Akap10 (A-kinase anchor protein 10, mitochondrial) in Mus musculus [O88845]

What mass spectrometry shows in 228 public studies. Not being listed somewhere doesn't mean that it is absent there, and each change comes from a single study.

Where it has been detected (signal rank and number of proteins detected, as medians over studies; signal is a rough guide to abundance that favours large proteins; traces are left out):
  round spermatids — rank 1600 of 6100 (2 studies, 510 to 2800)
  primary neurons — rank 2100 of 9200 (1 study)
  MIN6 cells — rank 2200 of 8300 (1 study)
  ML-1 cells — rank 2200 of 7000 (1 study)
  astrocytes — rank 2400 of 6800 (2 studies, 940 to 3800)
  cortex — rank 2400 of 6700 (1 study)
  prefrontal cortex — rank 2400 of 6200 (3 studies, 2100 to 2800)
  olfactory bulb — rank 2200 of 5200 (2 studies, 1500 to 2800)
  gonadal white adipocytes — rank 2600 of 7600 (1 study)
  bone marrow inflammatory monocytes — rank 2500 of 6700 (1 study)
  reticulocytes — rank 1600 of 2500 (1 study)
  spinal cord neural stem cells — rank 2300 of 5400 (1 study)
  midbrain — rank 2300 of 5100 (1 study)
  N9 microglia — rank 2600 of 6300 (1 study)
  nucleus accumbens — rank 2400 of 5400 (1 study)
  macrophages — rank 2500 of 5500 (2 studies, 2500 to 2600)
  spermatocytes — rank 2900 of 7000 (1 study)
  blood myeloid cells — rank 2700 of 6000 (1 study)
  glomeruli — rank 3500 of 9700 (1 study)
  frontal cortex — rank 2600 of 5400 (2 studies)
  Hoxb8-derived macrophages — rank 2600 of 5100 (2 studies, 2400 to 2800)
  cerebral cortex — rank 3000 of 6600 (9 studies, middle half 2700 to 3200)
  spinal cord macrophages — rank 3400 of 8400 (1 study)
  thalamus — rank 3500 of 8800 (1 study)
  bone marrow-derived macrophages — rank 3000 of 6300 (6 studies, 1900 to 3200)
  IMG microglial cells — rank 3300 of 7700 (2 studies, 2900 to 3700)
  Hepa 1-6 cells — rank 2900 of 6100 (2 studies, 2000 to 3900)
  cerebellum — rank 3000 of 6300 (6 studies, 1700 to 4200)
  immortalized macrophages — rank 2700 of 4900 (1 study)
  lung fibroblasts — rank 3200 of 7100 (1 study)
  cultured microglia — rank 3200 of 7000 (1 study)
  B16-F10 cells — rank 3300 of 7400 (1 study)
  hippocampus — rank 2800 of 5400 (20 studies, middle half 2500 to 3200)
  hypothalamus — rank 3200 of 7100 (3 studies, 1200 to 4300)
  MH22a cells — rank 3100 of 6300 (1 study)
  dentate gyrus — rank 2700 of 4700 (1 study)
  striatum — rank 2900 of 5700 (7 studies, 2400 to 4400)
  cortical neurons — rank 3500 of 7700 (2 studies, 2500 to 4500)
  brain — rank 3000 of 6000 (23 studies, middle half 2600 to 3300)
  immortalized bone marrow-derived macrophages — rank 2800 of 5100 (3 studies, 2500 to 3100)
  retina — rank 3100 of 6100 (5 studies, 2000 to 4600)
  blood progenitor cells — rank 3600 of 8300 (1 study)
  BV-2 cells — rank 3200 of 6200 (3 studies, 2400 to 3400)
  pericytes — rank 2900 of 5000 (1 study)
  Hoxb8-derived neutrophils — rank 2600 of 3900 (1 study)
  late 2-cell embryo — rank 3000 of 5200 (2 studies, 2700 to 3200)
  visceral adipose tissue — rank 3300 of 6300 (2 studies, 2600 to 4000)
  podocytes — rank 3500 of 7400 (1 study)
  heart — rank 3200 of 6200 (2 studies, 2400 to 4100)
  pancreas — rank 3700 of 7900 (1 study)
  RAW264.7 cells — rank 3100 of 5300 (3 studies, 2900 to 3100)
  spermatogonia — rank 3600 of 7300 (1 study)
  peritoneal macrophages — rank 3500 of 6800 (1 study)
  J774A.1 cells — rank 3300 of 5900 (1 study)
  AML cells — rank 3200 of 5600 (1 study)
  colon epithelial cells — rank 3800 of 7700 (1 study)
  BMA3.1A7 cells — rank 3200 of 5500 (1 study)
  CD8+ T cells — rank 3800 of 7700 (5 studies, 2500 to 5100)
  naive CD4+ T cells — rank 2800 of 4200 (2 studies, 2600 to 3100)
  brown adipose tissue — rank 3600 of 6600 (2 studies, 3500 to 3600)
  bone marrow monocytes — rank 2800 of 4100 (1 study)
  microglia — rank 3600 of 6800 (4 studies, 2800 to 5800)
  NSC-34 cells — rank 3500 of 6300 (1 study)
  subcutaneous adipose tissue — rank 4200 of 8700 (1 study)
  cortical astrocytes — rank 3600 of 6500 (1 study)
  late 1-cell embryo — rank 3300 of 5200 (2 studies, 3000 to 3600)
  B16 cells — rank 3400 of 5600 (1 study)
  liver sinusoidal endothelial cells — rank 3700 of 6500 (1 study)
  lung adenocarcinoma cells — rank 3400 of 5500 (1 study)
  mini-oocytes — rank 3600 of 6000 (1 study)
  MII oocytes — rank 3300 of 5200 (2 studies, 3200 to 3500)
  B cells — rank 3900 of 6800 (2 studies, 3800 to 3900)
  corpus callosum — rank 3400 of 5100 (2 studies, 3000 to 3700)
  kidney — rank 3800 of 6600 (9 studies, middle half 3400 to 4500)
  glomerulus — rank 4100 of 7400 (2 studies, 4000 to 4100)
  hematopoietic progenitor cells — rank 3800 of 6600 (1 study)
  bone marrow — rank 4200 of 7600 (2 studies, 3800 to 4500)
  cortical neurons (Mus musculus with West Nile virus) — rank 3300 of 4800 (1 study)
  kidney glomerulus — rank 4600 of 8800 (1 study)
  dorsal root ganglion — rank 4600 of 8800 (2 studies, 4400 to 4800)
  CGR8 cells — rank 3800 of 6000 (1 study)
  femur — rank 3900 of 6200 (1 study)
  primary myoblasts — rank 3900 of 6000 (1 study)
  cytotoxic T cells — rank 4100 of 6700 (4 studies, 3900 to 4200)
  hippocampal neurons — rank 4500 of 8000 (1 study)
  embryonic fibroblasts — rank 4300 of 7300 (6 studies, 1500 to 5600)
  lung — rank 4500 of 7900 (7 studies, 3400 to 5600)
  E0771 cells — rank 4000 of 6000 (1 study)
  splenic red pulp macrophages — rank 4100 of 6400 (1 study)
  Ba/F3 cells — rank 3900 of 5700 (1 study)
  adipose tissue — rank 4200 of 6500 (1 study)
  thymus — rank 4600 of 8000 (1 study)
  Th2 cells — rank 4400 of 7200 (2 studies, 4300 to 4500)
  sciatic nerve — rank 4400 of 7000 (3 studies, 4100 to 4800)
  testis — rank 4800 of 8500 (4 studies, 3100 to 6000)
  gonadal adipose tissue — rank 4200 of 6400 (1 study)
  liver — rank 4700 of 7900 (9 studies, middle half 4000 to 5600)
  γδT17 cells — rank 4100 of 6100 (1 study)
  spleen — rank 4800 of 8200 (6 studies, 3200 to 5800)
  subcutaneous white adipose tissue — rank 4200 of 6100 (1 study)
  embryonic stem cells — rank 4700 of 7200 (7 studies, 2600 to 5200)
  pancreatic islets — rank 5100 of 8500 (2 studies, 4400 to 5800)
  hepatoma cells — rank 5200 of 8600 (1 study)
  CD4+ T cells — rank 4800 of 7500 (2 studies, 4600 to 5100)
  stomach — rank 4700 of 7100 (1 study)
  large intestine — rank 4800 of 7300 (1 study)
  colon — rank 5600 of 8800 (3 studies, 2900 to 5700)
  posterior presomitic mesoderm — rank 5100 of 7400 (1 study)
  anterior presomitic mesoderm — rank 5100 of 7500 (1 study)
  somites — rank 5200 of 7500 (1 study)
  forebrain — rank 5200 of 7600 (1 study)

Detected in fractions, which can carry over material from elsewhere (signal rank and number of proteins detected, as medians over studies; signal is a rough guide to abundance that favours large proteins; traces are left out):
  RAW264.7 cells, phagosomes — rank 710 of 2800 (1 study)
  bone marrow, membranes — rank 1700 of 8500 (1 study)

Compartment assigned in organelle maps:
  cytoplasm — liver

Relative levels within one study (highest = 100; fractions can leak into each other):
  BV-2 cells 100, cultured microglia 95, microglia 11
  dorsal spinal cord 100, dorsal root ganglion 76, sciatic nerve 66, paw skin 42

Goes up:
  medium from Atg7 knockout adipocytes vs medium from wild type adipocytes, both on high-fat diet [medium conditioned for 24 h by gonadal white adipose tissue adipocytes from high-fat-diet-fed mice]: 1.9× (n=4)
  Ube2h conditional knockout vs wild type [sorted blood reticulocytes of mice]: 1.3× (n=3)
  Ube2h conditional knockout (Vav1-Cre) vs wild type [sorted blood reticulocytes of mice]: 1.3× (n=3)

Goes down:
  activated vs naive [primary B cells from mouse lymph nodes]: 2.1× (n=3)
  anti-CD40 (40 h) vs naive [B cells purified from lymph nodes of adult C57BL/6 mice]: 2.1× (n=3)
  anti-CD40 + IL-4 (40 h) vs naive [B cells purified from lymph nodes of adult C57BL/6 mice]: 1.5× (n=3)
  anti-IgM + anti-CD40 (40 h) vs naive [B cells purified from lymph nodes of adult C57BL/6 mice]: 2.6× (n=3)
  anti-IgM + anti-CD40 + IL-4 (40 h) vs naive [B cells purified from lymph nodes of adult C57BL/6 mice]: 2.2× (n=3)
  wild-type C. rodentium-attached cells (6 dpi) vs uninfected [EpCAM+ colonic epithelial cells sorted from distal colon of C57BL/6 mice]: 2.5× (n=3)
  CRM12 C. rodentium-attached cells (6 dpi) vs uninfected [EpCAM+ colonic epithelial cells sorted from distal colon of C57BL/6 mice]: 2.7× (n=3)
  CYLD-deficient vs wild-type, day 4 of reprogramming [mouse embryonic fibroblasts and early iPSC colonies during reprogramming with Yamanaka factors]: 1.9× (n=3)
  wild-type Citrobacter rodentium infection vs uninfected [intestinal epithelial cells isolated from the colon of mice]: 1.4× (n=2)
  LPS (100 ng/ml, 24 h) vs untrained [macrophages differentiated in culture from mouse Hoxb8 progenitors with M-CSF]: 1.6× (n=4)
  IgE and IL-4 vs untreated [cultured primary mouse mast cells]: 1.6× (n=4)
  postnatal day 15 vs day 10 [oocytes isolated from mouse ovaries]: 4.9× (n=6)
  IFN-γ activation vs resting [phagosomes isolated from RAW264.7 mouse macrophages]: 2.9× (n=3)
  Mov10l1 conditional knockout vs littermate control [testes of adult mice]: 1.8× (n=5)

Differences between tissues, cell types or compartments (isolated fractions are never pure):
  kidney vs liver, ZT10 [Mus musculus nuclear extract]: 2.1× higher (n=3)
  pDC vs cDC2 [Mus musculus]: 1.7× lower (n=4)

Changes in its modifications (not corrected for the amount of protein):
  S187 phosphorylation (O88845): insulin (100 nM, 10 min) vs no insulin, in antimycin A-treated cells [mouse 3T3-L1 adipocytes differentiated in culture]: 2× higher (n=4)
  S187 phosphorylation (O88845): high KCl (56 mM, 5 min) vs low KCl (5.6 mM, 5 min) [cultured hippocampal neurons from mouse embryos (DIV21)]: 1.6× lower (n=4)
  S278 phosphorylation (O88845): insulin (100 nM, 10 min) vs no insulin, in control cells [mouse 3T3-L1 adipocytes differentiated in culture]: quantified only in control insulin (n=6)
  S278 phosphorylation (O88845): insulin (100 nM, 10 min) vs no insulin, in MPQ-treated cells [mouse 3T3-L1 adipocytes differentiated in culture]: quantified only in MPQ insulin (n=4)
  S278 phosphorylation (O88845): chronic insulin vs untreated, both insulin-stimulated [mouse 3T3-L1 adipocytes differentiated in culture]: 5.4× lower (n=4)
  S278 phosphorylation (O88845): dexamethasone vs untreated, both insulin-stimulated [mouse 3T3-L1 adipocytes differentiated in culture]: 2× lower (n=4)
  S278 phosphorylation (O88845): 30 min of epiblast-like cell induction vs untreated [mouse embryonic stem cells (E14TG2a) differentiated towards epiblast-like cells]: quantified only in 30 min (n=4)
  S278 phosphorylation (O88845): 4OHT induction of cRAF-ErT2 (2 h) vs non-induced, both with DMSO [Erk1-knockout, Erk2-null mouse embryonic stem cells expressing analogue-sensitive Erk2 Q103A and inducible cRAF-ErT2]: 1.8× higher (n=3)
  S278 phosphorylation (O88845): 1-NM-PP1 vs DMSO pretreatment, both with 4OHT induction [Erk1-knockout, Erk2-null mouse embryonic stem cells expressing analogue-sensitive Erk2 Q103A and inducible cRAF-ErT2]: 1.9× lower (n=3)
  S52 phosphorylation (O88845): ruxolitinib and EPO vs EPO alone, wild-type JAK2 [mouse Ba/F3 pro-B cells expressing JAK2]: 1.8× lower (n=4)
  S52 phosphorylation (O88845): 72 h of epiblast-like cell induction vs untreated [mouse embryonic stem cells (E14TG2a) differentiated towards epiblast-like cells]: 2.4× lower (n=4)
  S52 phosphorylation (UID10087): 0.1 Gy X-rays vs unirradiated, 24 h after irradiation [mouse IB10 embryonic stem cells]: 1.7× lower (n=6)
  S52 phosphorylation (O88845): day 3 vs day 1 after plating, wild-type Erk1 [mouse NIH3T3 cell clones stably expressing human Erk1]: 4.3× lower (n=3)
  S96 phosphorylation (O88845): 32 °C vs 37 °C, both in 350 mOsm/l medium [quiescent primary lung fibroblasts from mice, grown to confluence in culture]: 1.7× lower (n=2)
  Y113 phosphotyrosine (O88845): Fgfr2 lacking exon 18 vs full-length Fgfr2 [mouse NMuMG mammary epithelial cells stably expressing the indicated construct]: 1.6× higher (n=3)